== LOC100273196, Fructose-bisphosphate aldolase, Zea mays ==

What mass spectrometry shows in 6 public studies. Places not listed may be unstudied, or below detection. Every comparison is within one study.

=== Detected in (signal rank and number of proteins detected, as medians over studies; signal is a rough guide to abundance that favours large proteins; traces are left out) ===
  leaf: no. 13 of 1500 (3 studies, 12 to 120)
  leaf (Zea mays with Bipolaris maydis): no. 110 of 680 (1 study)
  root: no. 2400 of 5200 (1 study)

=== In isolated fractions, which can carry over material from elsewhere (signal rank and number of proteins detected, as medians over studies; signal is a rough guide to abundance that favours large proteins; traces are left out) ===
  leaf, depleted of abundant proteins: no. 35 of 2100 (1 study)

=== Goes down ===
  RuBisCO-depleted leaf extracts of maize inbred B73 | drought (10 days) vs well-watered, in inbred B73 | 6.4x (n=3)
  leaves of popcorn maize seedlings of the osmotic-tolerant inbred line 1824-2 | PEG osmotic stress vs control in tolerant line | 5.5x (n=3)
  leaves of popcorn maize seedlings of the osmotic-sensitive inbred line 1877-3 | PEG osmotic stress vs control in sensitive line | 8.4x (n=3)